RGD1311575 – Capping protein-inhibiting regulator of actin dynamics, Rattus norvegicus

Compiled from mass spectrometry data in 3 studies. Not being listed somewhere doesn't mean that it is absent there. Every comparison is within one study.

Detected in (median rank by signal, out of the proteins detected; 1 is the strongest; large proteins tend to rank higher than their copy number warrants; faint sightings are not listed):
- spermatids — no. 1000 of 4200 (1 study)
- spermatocytes — no. 1300 of 4300 (1 study)
- neurointermediate lobe of pituitary — no. 2700 of 7400 (2 studies, 2400 to 3000)